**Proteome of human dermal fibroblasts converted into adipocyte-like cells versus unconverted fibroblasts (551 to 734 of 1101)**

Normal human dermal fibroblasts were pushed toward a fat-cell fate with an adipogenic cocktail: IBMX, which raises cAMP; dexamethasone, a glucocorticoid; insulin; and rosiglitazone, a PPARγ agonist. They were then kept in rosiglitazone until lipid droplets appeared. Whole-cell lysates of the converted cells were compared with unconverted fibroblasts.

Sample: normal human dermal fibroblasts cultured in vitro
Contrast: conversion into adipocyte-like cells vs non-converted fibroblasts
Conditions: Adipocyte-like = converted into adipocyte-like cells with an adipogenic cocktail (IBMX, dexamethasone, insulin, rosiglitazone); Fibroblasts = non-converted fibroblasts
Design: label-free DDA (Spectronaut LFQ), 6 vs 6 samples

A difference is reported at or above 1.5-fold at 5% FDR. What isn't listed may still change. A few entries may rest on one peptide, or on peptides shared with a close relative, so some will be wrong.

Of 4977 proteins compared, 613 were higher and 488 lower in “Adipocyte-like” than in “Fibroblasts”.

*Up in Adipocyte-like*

| Gene | Factor | q |
| --- | --- | --- |
| NDUFA4 | 2.8x | 8e-07 |
| AK5 | 2.8x | 0.0003 |
| HAX1 | 2.8x | 0.04 |
| NDUFB11 | 2.8x | 0.001 |
| GLRX5 | 2.8x | 0.02 |
| SOD2 | 2.8x | 0.03 |
| SPOCK1 | 2.8x | 0.008 |
| CRKL | 2.7x | 0.0008 |
| NDUFA8 | 2.7x | 0.02 |
| HIBADH | 2.7x | 3e-06 |
| COX5A | 2.7x | 0.0001 |
| DDR2 | 2.7x | 0.002 |
| XPNPEP3 | 2.7x | 0.002 |
| PDGFRB | 2.7x | 7e-07 |
| IARS2 | 2.7x | 0.002 |
| GNL3 | 2.7x | 0.05 |
| APLP2 | 2.7x | 0.0002 |
| COPA | 2.7x | 8e-06 |
| SPPL2A | 2.7x | 0.0006 |
| MRPS18B | 2.6x | 0.005 |
| SUMF1 | 2.6x | 0.0004 |
| PLD3 | 2.6x | 0.0005 |
| GAA | 2.6x | 7e-05 |
| TIMM9 | 2.6x | 0.002 |
| HMGA2 | 2.6x | 0.002 |
| IL1R1 | 2.6x | 0.02 |
| PCBD1 | 2.6x | 0.004 |
| SKIC8 | 2.6x | 0.001 |
| EPHX1 | 2.6x | 3e-06 |
| NDUFV2 | 2.6x | 0.0001 |
| CCDC80 | 2.6x | 0.005 |
| TKFC | 2.6x | 0.04 |
| HNMT | 2.6x | 0.005 |
| IPO7 | 2.6x | 0.03 |
| NDUFA2 | 2.6x | 0.0007 |
| CLGN | 2.6x | 0.03 |
| PTTG1IP | 2.6x | 4e-05 |
| BLOC1S2 | 2.6x | 0.03 |
| COX6A1 | 2.6x | 0.03 |
| ADISSP | 2.5x | 0.03 |
| LGALS3BP | 2.5x | 0.005 |
| TMEM106B | 2.5x | 0.003 |
| SDCBP | 2.5x | 0.0003 |
| RARS2 | 2.5x | 0.02 |
| ALDH2 | 2.5x | 1e-05 |
| KDELR2 | 2.5x | 0.02 |
| STARD3NL | 2.5x | 0.04 |
| ATIC | 2.5x | 0.002 |
| NQO2 | 2.5x | 0.001 |
| ADAM10 | 2.5x | 0.03 |
| SLC2A1 | 2.5x | 0.04 |
| AK2 | 2.5x | 0.0003 |
| NCSTN | 2.5x | 5e-05 |
| SNAPIN | 2.4x | 0.02 |
| ACAT2 | 2.4x | 3e-06 |
| ETFDH | 2.4x | 3e-05 |
| GRIPAP1 | 2.4x | 0.05 |
| ARL8B | 2.4x | 4e-05 |
| ACADSB | 2.4x | 0.005 |
| MRPS9 | 2.4x | 0.02 |
| CCN2 | 2.4x | 0.01 |
| BLOC1S4 | 2.4x | 0.03 |
| ICAM1 | 2.4x | 0.01 |
| CD46 | 2.4x | 0.004 |
| WDR44 | 2.4x | 0.02 |
| ITGB3 | 2.4x | 1e-05 |
| TP53RK | 2.4x | 0.02 |
| MIX23 | 2.4x | 0.01 |
| SCARB2 | 2.4x | 1e-05 |
| TPBG | 2.3x | 0.0007 |
| NDUFB3 | 2.3x | 0.04 |
| ACP2 | 2.3x | 0.0002 |
| OS9 | 2.3x | 0.04 |
| TEX264 | 2.3x | 0.01 |
| GNG2 | 2.3x | 0.05 |
| VAT1 | 2.3x | 2e-05 |
| AKR1B1 | 2.3x | 2e-05 |
| HGSNAT | 2.3x | 0.02 |
| RELCH | 2.3x | 0.02 |
| SLC27A1 | 2.3x | 0.0004 |
| MRPS27 | 2.3x | 0.03 |
| PCDHGB2 | 2.3x | 0.02 |
| TMBIM1 | 2.3x | 0.002 |
| BAG6 | 2.3x | 0.01 |
| MYO18A | 2.3x | 0.01 |
| TIMM10 | 2.2x | 0.02 |
| ZDHHC20 | 2.2x | 0.02 |
| LAMP2 | 2.2x | 0.005 |
| FDPS | 2.2x | 7e-05 |
| SDHB | 2.2x | 3e-06 |
| NDUFB4 | 2.2x | 0.002 |
| CYSTM1 | 2.2x | 0.02 |

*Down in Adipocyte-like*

| Gene | Factor | q |
| --- | --- | --- |
| MRPL10 | 2.5x | 0.02 |
| CERS5 | 2.5x | 0.05 |
| PHF5A | 2.5x | 0.01 |
| CRIP2 | 2.5x | 0.0002 |
| NUP50 | 2.4x | 0.02 |
| RPRD1B | 2.4x | 0.03 |
| PYCR1 | 2.4x | 0.007 |
| YARS1 | 2.4x | 0.02 |
| ACYP2 | 2.4x | 9e-05 |
| CALD1 | 2.4x | 3e-06 |
| PRPSAP1 | 2.4x | 0.02 |
| ARMH3 | 2.4x | 0.04 |
| DAZAP1 | 2.4x | 0.04 |
| GFPT1 | 2.4x | 2e-06 |
| RFTN1 | 2.3x | 0.02 |
| TPST1 | 2.3x | 0.02 |
| ACOT7 | 2.3x | 0.0002 |
| RBM25 | 2.3x | 0.04 |
| SF3A2 | 2.3x | 0.004 |
| NUP62 | 2.3x | 0.003 |
| CSTF3 | 2.3x | 0.01 |
| ACTA2 | 2.3x | 0.001 |
| GNAI3 | 2.3x | 0.01 |
| SGCE | 2.3x | 0.03 |
| MBOAT7 | 2.3x | 0.01 |
| APPL2 | 2.3x | 0.0001 |
| LSM14A | 2.3x | 0.03 |
| RELA | 2.2x | 0.0005 |
| VMA22 | 2.2x | 0.04 |
| DCTN2 | 2.2x | 0.03 |
| SPECC1L | 2.2x | 0.02 |
| QKI | 2.2x | 0.02 |
| CSPG4 | 2.2x | 1e-05 |
| TCOF1 | 2.2x | 0.002 |
| ADSS2 | 2.2x | 0.0007 |
| KTN1 | 2.2x | 0.02 |
| BCL10 | 2.2x | 0.02 |
| SLAIN2 | 2.2x | 0.04 |
| FLNC | 2.2x | 0.001 |
| COL8A1 | 2.2x | 0.04 |
| DLD | 2.2x | 0.004 |
| SERPINE2 | 2.2x | 0.0001 |
| MGLL | 2.2x | 7e-05 |
| TPP1 | 2.2x | 2e-05 |
| TRA2A | 2.1x | 0.01 |
| CTNND1 | 2.1x | 0.006 |
| UAP1 | 2.1x | 3e-05 |
| ELOB | 2.1x | 0.0002 |
| BTF3 | 2.1x | 0.003 |
| EIF2A | 2.1x | 0.04 |
| MPRIP | 2.1x | 0.0002 |
| BUB3 | 2.1x | 0.0002 |
| LUC7L3 | 2.1x | 0.03 |
| TGFBI | 2.1x | 9e-05 |
| CPSF6 | 2.1x | 0.005 |
| HSPB7 | 2.1x | 0.02 |
| METTL9 | 2.1x | 0.05 |
| OSTF1 | 2.1x | 0.04 |
| CERS2 | 2x | 0.006 |
| CNN3 | 2x | 6e-05 |
| EMC7 | 2x | 0.03 |
| ARSA | 2x | 0.007 |
| PRRC1 | 2x | 0.01 |
| FUBP1 | 2x | 0.0003 |
| TXNRD1 | 2x | 5e-06 |
| TMPO | 2x | 0.01 |
| CASP3 | 2x | 0.04 |
| ABCE1 | 2x | 0.02 |
| MYO9B | 2x | 0.05 |
| ANKRD28 | 2x | 0.03 |
| RALY | 2x | 0.03 |
| RABL3 | 2x | 0.02 |
| CYRIB | 2x | 0.03 |
| HNRNPAB | 1.9x | 0.04 |
| EIF2AK4 | 1.9x | 0.05 |
| CBFB | 1.9x | 0.002 |
| TAGLN2 | 1.9x | 0.0001 |
| YWHAH | 1.9x | 9e-05 |
| TOR1A | 1.9x | 0.002 |
| FNDC3B | 1.9x | 0.01 |
| NCBP1 | 1.9x | 0.03 |
| CNN2 | 1.9x | 0.0004 |
| MAP4K4 | 1.9x | 0.02 |
| SSR4 | 1.9x | 0.0002 |
| SEC13 | 1.9x | 0.006 |
| CAP2 | 1.9x | 9e-05 |
| PFKP | 1.9x | 9e-05 |
| ADK | 1.9x | 0.003 |
| ASL | 1.9x | 1e-05 |
| CCAR1 | 1.9x | 0.009 |
| QARS1 | 1.9x | 0.01 |
| WDR1 | 1.9x | 1e-05 |